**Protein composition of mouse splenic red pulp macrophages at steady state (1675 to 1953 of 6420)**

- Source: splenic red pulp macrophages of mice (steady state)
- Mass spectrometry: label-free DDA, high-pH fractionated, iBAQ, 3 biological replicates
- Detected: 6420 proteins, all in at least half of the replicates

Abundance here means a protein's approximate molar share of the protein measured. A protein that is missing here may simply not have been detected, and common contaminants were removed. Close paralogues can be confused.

Ggct [Q9D7X8]: 36 ppm; Sap18 [O55128]: 35 ppm; Sts [P50427]: 35 ppm; Nme3 [Q9WV85]: 35 ppm; Zmpste24 [Q80W54]: 35 ppm; Galc [P54818]: 35 ppm; Frg1 [P97376]: 35 ppm; Eps15l1 [Q60902]: 35 ppm; Prg3 [Q9JL95]: 35 ppm; Fen1 [P39749]: 35 ppm; Nudt3 [Q9JI46]: 35 ppm; Gfus [P23591]: 35 ppm; Fkbp8 [O35465]: 35 ppm; Ptprj [Q64455]: 35 ppm; Npepps [Q11011]: 35 ppm; Cd86 [P42082]: 35 ppm; Chmp1b2 [Q9CQD4]: 35 ppm; Slc45a3 [Q8K0H7]: 35 ppm; Copg1 [Q9QZE5]: 35 ppm; Pts [Q9R1Z7]: 35 ppm; Chp1 [P61022]: 35 ppm; Emc1 [Q8C7X2]: 35 ppm; Scfd1 [Q8BRF7]: 35 ppm; Spic [Q6P3D7]: 35 ppm; Atad3a [Q925I1]: 35 ppm; Tsg101 [Q61187]: 35 ppm; Ppp1cb [P62141]: 34 ppm.
Clpp [O88696]: 34 ppm; Dusp3 [Q9D7X3]: 34 ppm; Fgd2 [Q8BY35]: 34 ppm; Sf3b4 [Q8QZY9]: 34 ppm; Cd99 [Q8VCN6]: 34 ppm; Pbdc1 [Q9D0B6]: 34 ppm; Nasp [Q99MD9]: 34 ppm; Dync1li1 [Q8R1Q8]: 34 ppm; Prorsd1 [Q9D820]: 34 ppm; Cops4 [O88544]: 34 ppm; Engase [Q8BX80]: 34 ppm; Uqcr10 [Q8R1I1]: 34 ppm; Acot2 [Q9QYR9]: 34 ppm; Lrrc47 [Q505F5]: 34 ppm; Trim14 [Q8BVW3]: 34 ppm; Lactb [Q9EP89]: 34 ppm; Sf3a2 [Q62203]: 34 ppm; Ppp6c [Q9CQR6]: 34 ppm; Rap2c [Q8BU31]: 34 ppm; Snx12 [O70493]: 34 ppm; Fkbp4 [P30416]: 34 ppm; Mtnd5 [P03921]: 34 ppm; Rab5b [P61021]: 34 ppm; Letmd1 [Q924L1]: 34 ppm; Chuk [Q60680]: 34 ppm; Nln [Q91YP2]: 34 ppm; Ddx23 [D3Z0M9]: 33 ppm.
Nhlrc3 [Q8CCH2]: 33 ppm; Apobr [Q8VBT6]: 33 ppm; Idua [P48441]: 33 ppm; Mien1 [Q9CQ86]: 33 ppm; Ndufb6 [Q3UIU2]: 33 ppm; Stx6 [Q9JKK1]: 33 ppm; Aph1a [Q8BVF7]: 33 ppm; Ssrp1 [Q08943]: 33 ppm; Tbcb [Q9D1E6]: 33 ppm; Snf8 [Q9CZ28]: 33 ppm; Mtx1 [P47802]: 33 ppm; Supt16h [Q920B9]: 33 ppm; Ilf3 [Q9Z1X4]: 33 ppm; Kars1 [Q99MN1]: 33 ppm; Mrpl41 [Q9CQN7]: 33 ppm; Kpna4 [O35343]: 33 ppm; Cmtm7 [Q9ESD6]: 33 ppm; Lxn [P70202]: 33 ppm; Aip [O08915]: 33 ppm; Tha1 [Q6XPS7]: 33 ppm; Ccz1 [Q8C1Y8]: 33 ppm; Fcgr3 [E9PUV2]: 33 ppm; Ncln [Q8VCM8]: 33 ppm; Cmc1 [Q9CPZ8]: 33 ppm; Mcts1 [Q9DB27]: 33 ppm; Mta2 [Q9R190]: 33 ppm; Dysf [Q9ESD7]: 33 ppm.
Isoc2a [P85094]: 33 ppm; Hsdl2 [Q2TPA8]: 33 ppm; Yars1 [Q91WQ3]: 33 ppm; Nptn [P97300]: 33 ppm; Gss [P51855]: 33 ppm; Osgep [Q8BWU5]: 33 ppm; Cmas [Q99KK2]: 33 ppm; Nup133 [Q8R0G9]: 33 ppm; Amdhd2 [Q8JZV7]: 33 ppm; Nup37 [Q9CWU9]: 32 ppm; Ide [Q9JHR7]: 32 ppm; Cln8 [Q9QUK3]: 32 ppm; Prpf38a [Q4FK66]: 32 ppm; Pspc1 [Q8R326]: 32 ppm; Stat5b [P42232]: 32 ppm; Gpaa1 [Q9WTK3]: 32 ppm; Hpx [Q91X72]: 32 ppm; Ctbs [Q8R242]: 32 ppm; Bst2 [Q8R2Q8]: 32 ppm; Bloc1s2 [Q9CWG9]: 32 ppm; Pmpca [Q9DC61]: 32 ppm; Chmp1a [Q921W0]: 32 ppm; Fech [P22315]: 32 ppm; Ufsp2 [Q99K23]: 32 ppm; Mavs [Q8VCF0]: 32 ppm; Sec31a [Q3UPL0]: 32 ppm; Cd81 [P35762]: 32 ppm.
Hook3 [Q8BUK6]: 32 ppm; Hk2 [O08528]: 32 ppm; Ddx19a [Q61655]: 32 ppm; Zbtb8os [Q505B7]: 32 ppm; Gmfb [Q9CQI3]: 32 ppm; Lrrfip2 [Q91WK0]: 32 ppm; Commd4 [Q9CQ02]: 31 ppm; Rab29 [Q91YQ1]: 31 ppm; Nit2 [Q9JHW2]: 31 ppm; Ap3m1 [Q9JKC8]: 31 ppm; Vps11 [Q91W86]: 31 ppm; Adsl [P54822]: 31 ppm; Adgre4 [Q91ZE5]: 31 ppm; Naa50 [Q6PGB6]: 31 ppm; Bloc1s1 [O55102]: 31 ppm; Plaat3 [Q8R3U1]: 31 ppm; Pdcd4 [Q61823]: 31 ppm; Gp9 [O88186]: 31 ppm; Iars2 [Q8BIJ6]: 31 ppm; Timm8b [P62077]: 31 ppm; Rida [P52760]: 31 ppm; Derl1 [Q99J56]: 31 ppm; Rsl1d1 [Q8BVY0]: 31 ppm; Ahsa1 [Q8BK64]: 31 ppm; Dnaja1 [P63037]: 31 ppm; Ccdc167 [Q9D162]: 31 ppm; Xpo1 [Q6P5F9]: 31 ppm.
Tgtp1 [Q62293]: 31 ppm; Septin8 [Q8CHH9]: 31 ppm; Eif5 [P59325]: 31 ppm; Chtop [Q9CY57]: 31 ppm; Rab31 [Q921E2]: 31 ppm; Naxd [Q9CZ42]: 31 ppm; Nup155 [Q99P88]: 31 ppm; Tollip [Q9QZ06]: 31 ppm; Ighg2b [P01867]: 31 ppm; Galk1 [Q9R0N0]: 31 ppm; Pglyrp1 [O88593]: 30 ppm; Dctn1 [O08788]: 30 ppm; Mtx2 [O88441]: 30 ppm; Nadk [P58058]: 30 ppm; Vta1 [Q9CR26]: 30 ppm; Mapre2 [Q8R001]: 30 ppm; Ubtf [P25976]: 30 ppm; Spg21 [Q9CQC8]: 30 ppm; Ctsg [P28293]: 30 ppm; Safb2 [Q80YR5]: 30 ppm; Iba57 [Q8CAK1]: 30 ppm; Mthfd1l [Q3V3R1]: 30 ppm; Rheb [Q921J2]: 30 ppm; Fahd2a [Q3TC72]: 30 ppm; Romo1 [P60603]: 30 ppm; Vrk2 [Q8BN21]: 30 ppm; Gyg1 [Q9R062]: 30 ppm.
Pfkl [P12382]: 30 ppm; Tmem50a [Q9CXL1]: 30 ppm; Thumpd1 [Q99J36]: 30 ppm; Ufm1 [P61961]: 30 ppm; Dnajc13 [G3X922]: 30 ppm; Cops7a [Q9CZ04]: 30 ppm; Eny2 [Q9JIX0]: 30 ppm; Mrpl40 [Q9Z2Q5]: 30 ppm; Exosc4 [Q921I9]: 30 ppm; H2-M3 [Q31093]: 30 ppm; Tnpo1 [Q8BFY9]: 30 ppm; Cd300a [Q6SJQ0]: 29 ppm; Ptrhd1 [D3Z4S3]: 29 ppm; Btk [P35991]: 29 ppm; Nck1 [Q99M51]: 29 ppm; Srp54 [P14576]: 29 ppm; Hmox1 [H3BKP1]: 29 ppm; Gaa [P70699]: 29 ppm; Tk2 [Q9R088]: 29 ppm; Cd84 [Q18PI6]: 29 ppm; Aars1 [Q8BGQ7]: 29 ppm; Htra2 [Q9JIY5]: 29 ppm; Armc1 [Q9D7A8]: 29 ppm; Itgb3 [O54890]: 29 ppm; Usp14 [Q9JMA1]: 29 ppm; Camk1d [Q8BW96]: 29 ppm; Urod [P70697]: 29 ppm.
Chd4 [Q6PDQ2]: 29 ppm; Pnkp [Q9JLV6]: 29 ppm; Slc25a20 [Q9Z2Z6]: 29 ppm; Polr2e [Q80UW8]: 29 ppm; Snrpb2 [Q9CQI7]: 29 ppm; Wdfy4 [E9Q2M9]: 29 ppm; Srsf11 [Q3UIX4]: 29 ppm; Tmem104 [Q3TB48]: 29 ppm; Nek7 [Q9ES74]: 29 ppm; Lsm7 [Q9CQQ8]: 29 ppm; Pigu [Q8K358]: 28 ppm; Pnpt1 [Q8K1R3]: 28 ppm; Nap1l1 [P28656]: 28 ppm; Vps35l [Q8BWQ6]: 28 ppm; Igfbp2 [P47877]: 28 ppm; Fmo5 [P97872]: 28 ppm; Ncbp1 [Q3UYV9]: 28 ppm; Pik3r1 [P26450]: 28 ppm; Ccdc90b [Q8C3X2]: 28 ppm; Tfrc [Q62351]: 28 ppm; Ubxn1 [Q922Y1]: 28 ppm; Eif3m [Q99JX4]: 28 ppm; Slc15a4 [Q91W98]: 28 ppm; Mybbp1a [Q7TPV4]: 28 ppm; Ttc38 [A3KMP2]: 28 ppm; Pex11b [Q9Z210]: 28 ppm; Erg28 [Q9ERY9]: 28 ppm.
Mzb1 [Q9D8I1]: 28 ppm; Galnt3 [P70419]: 28 ppm; Txn2 [P97493]: 28 ppm; Pnpo [Q91XF0]: 28 ppm; Gorasp2 [Q99JX3]: 28 ppm; Atg3 [Q9CPX6]: 28 ppm; Fam107b [Q3TGF2]: 28 ppm; Tbc1d13 [Q8R3D1]: 28 ppm; Vps16 [Q920Q4]: 28 ppm; Hagh [Q99KB8]: 28 ppm; Ostc [Q78XF5]: 28 ppm; Slc25a22 [Q9D6M3]: 28 ppm; Srp68 [Q8BMA6]: 28 ppm; Mcpt8 [P43430]: 28 ppm; Sfxn2 [Q925N2]: 28 ppm; Serf2/Serf1 [P84102]: 28 ppm; Clec1b [Q9JL99]: 28 ppm; Nadk2 [Q8C5H8]: 28 ppm; Cmtm6 [Q9CZ69]: 28 ppm; Cnbp [P53996]: 28 ppm; Czib [Q8BHG2]: 28 ppm; Chmp2b [Q8BJF9]: 27 ppm; Tgfb1 [P04202]: 27 ppm; Slc9a9 [Q8BZ00]: 27 ppm; Ccar2 [Q8VDP4]: 27 ppm; Hnrnpll [Q921F4]: 27 ppm; Commd7 [Q8BG94]: 27 ppm.
Igkv8-30 [A0A140T8M3]: 27 ppm; Dpy19l1 [A6X919]: 27 ppm; Jup [Q02257]: 27 ppm; Vamp4 [O70480]: 27 ppm; Lypla2 [Q9WTL7]: 27 ppm; Orc3 [Q9JK30]: 27 ppm; Vnn1 [Q9Z0K8]: 27 ppm; Lgmn [O89017]: 27 ppm; Nudt16 [Q6P3D0]: 27 ppm; Abraxas2 [Q3TCJ1]: 27 ppm; Rdh11 [Q9QYF1]: 27 ppm; Bphl [Q8R164]: 27 ppm; Myof [Q69ZN7]: 27 ppm; Nfam1 [Q8R4V1]: 27 ppm; Sf3b2 [Q3UJB0]: 27 ppm; Pak1 [O88643]: 27 ppm; Ppp1cc [P63087]: 27 ppm; Prpf4 [Q9DAW6]: 27 ppm; Prpf6 [Q91YR7]: 27 ppm; Ifi35 [Q9D8C4]: 27 ppm; Hspa1a [Q61696]: 27 ppm; FRRS1 [Q8K385]: 27 ppm; Dhrs7b [Q99J47]: 27 ppm; Dnaja3 [Q99M87]: 27 ppm; Eea1 [Q8BL66]: 27 ppm; Fam3c [Q91VU0]: 27 ppm; Rdh14 [Q9ERI6]: 27 ppm.
G3bp1 [P97855]: 27 ppm; Glyr1 [Q922P9]: 27 ppm; Nmi [O35309]: 27 ppm; Emd [O08579]: 26 ppm; Dnajc7 [Q9QYI3]: 26 ppm; Tmem175 [Q9CXY1]: 26 ppm; Adss2 [P46664]: 26 ppm; Fdps [Q920E5]: 26 ppm; Slc30a7 [Q9JKN1]: 26 ppm.